# Caenorhabditis elegans CELE_T27E9.2, Cytochrome b-c1 complex subunit 6

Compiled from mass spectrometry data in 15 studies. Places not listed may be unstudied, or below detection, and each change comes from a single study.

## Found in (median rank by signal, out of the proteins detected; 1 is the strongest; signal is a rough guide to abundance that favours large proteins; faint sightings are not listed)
* whole organism	#380 of 4000 (4 studies, 170 to 1500)
* adult worm	#330 of 2100 (1 study)
* whole body	#550 of 5100 (4 studies, 360 to 3400)
* larva	#940 of 3300 (1 study)
* young adult	#900 of 3000 (2 studies, 640 to 1200)
* intestine	#790 of 2100 (1 study)
* dauer larva	#1000 of 3100 (1 study)
* L4 larva	#880 of 1700 (1 study)
* gonad	#1100 of 2500 (1 study)

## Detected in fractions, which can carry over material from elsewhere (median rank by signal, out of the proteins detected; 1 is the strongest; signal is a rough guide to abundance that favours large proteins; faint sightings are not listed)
* whole animal, polysomes	#240 of 2900 (1 study)
* whole-animal lysate, soluble fraction	#940 of 4000 (1 study)

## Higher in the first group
* day 6 vs day 0, wild type — insoluble protein aggregates from Caenorhabditis elegans — 2.1x (n=3)

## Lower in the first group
* adult day 12 vs adult day 2, both control RNAi — whole adult Caenorhabditis elegans worms fed E. coli HT115 — 1.7x (n=5)

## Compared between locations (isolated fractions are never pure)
* gonad vs intestine, single-worm tissue — Caenorhabditis elegans — 2x lower (n=6)
* gonad vs intestine, tissue pooled from five worms — Caenorhabditis elegans — 3.6x lower (n=4)